c17h14orf159 (chromosome 14 open reading frame 159), Danio rerio [ENSDARP00000062066]

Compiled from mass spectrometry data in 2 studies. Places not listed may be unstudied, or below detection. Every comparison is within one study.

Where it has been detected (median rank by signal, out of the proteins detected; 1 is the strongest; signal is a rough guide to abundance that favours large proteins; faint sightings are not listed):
• ventricle; rank 440 of 5000 (1 study)
• atrium; rank 630 of 5300 (1 study)
• embryo; rank 5300 of 7700 (1 study)